Fumarate hydratase class I (Amuc_2144) in Akkermansia muciniphila

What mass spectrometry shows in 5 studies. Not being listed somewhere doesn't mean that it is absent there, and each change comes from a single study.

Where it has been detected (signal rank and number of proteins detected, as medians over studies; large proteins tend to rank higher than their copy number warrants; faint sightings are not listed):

  cultured cells — rank 140 of 710 (3 studies, 100 to 170)
  feces (Mus musculus with Bacteroides caecimuris with Akkermansia muciniphila) — rank 1600 of 3900 (1 study)

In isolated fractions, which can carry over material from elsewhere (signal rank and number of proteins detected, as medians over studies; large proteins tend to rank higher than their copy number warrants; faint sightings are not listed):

  cultured cells, EV-free supernatant — rank 85 of 1000 (1 study)

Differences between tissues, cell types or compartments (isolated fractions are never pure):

  extracellular vesicles vs EV-free supernatant — secreted fractions of Akkermansia muciniphila culture medium — 650× lower (n=3)